Title: Transducin/WD40 repeat-like superfamily protein (At4g18905) in Arabidopsis thaliana

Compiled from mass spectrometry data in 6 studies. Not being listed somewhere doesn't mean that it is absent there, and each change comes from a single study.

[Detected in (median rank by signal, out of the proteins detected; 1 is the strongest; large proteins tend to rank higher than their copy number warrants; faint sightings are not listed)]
- mature pollen	#2500 of 3700 (1 study)
- seed	#4400 of 7800 (1 study)

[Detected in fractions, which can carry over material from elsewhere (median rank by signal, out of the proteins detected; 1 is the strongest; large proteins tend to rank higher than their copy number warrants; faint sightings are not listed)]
- cell suspension culture, soluble fraction	#1000 of 6000 (1 study)

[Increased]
- imbibed (48 h) vs after-ripened seeds, monosomal fraction [seeds of Arabidopsis thaliana accession Cvi-0]: 3.4× (n=3)
- 150 mM NaCl for 2 days vs untreated, in Col-0 [seedlings of Arabidopsis thaliana Col-0]: quantified only in Col-0 salt (n=3)

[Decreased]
- carbon starvation vs control with carbon, in atg5 knockout [Arabidopsis thaliana plants]: 1.6× (n=4)
- nitrogen starvation vs control with nitrogen, in atg5 knockout [Arabidopsis thaliana plants]: 2.6× (n=4)
- carbon starvation vs control with carbon, in atg7 knockout [Arabidopsis thaliana plants]: 1.6× (n=4)
- nitrogen starvation vs control with nitrogen, in atg7 knockout [Arabidopsis thaliana plants]: 1.9× (n=4); this study has 2 more such comparisons